# Sus scrofa ADH4 (Alcohol dehydrogenase 4)

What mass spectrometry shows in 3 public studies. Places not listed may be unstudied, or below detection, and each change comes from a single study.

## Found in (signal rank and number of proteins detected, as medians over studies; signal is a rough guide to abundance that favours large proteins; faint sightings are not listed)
• liver; #70 of 1900 (1 study)

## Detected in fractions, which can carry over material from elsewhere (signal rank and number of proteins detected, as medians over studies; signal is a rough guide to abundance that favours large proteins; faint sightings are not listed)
• liver, cytosol; #47 of 1300 (1 study)
• liver, microsomes; #82 of 1600 (1 study)
• liver, microsomes; #170 of 1800 (1 study)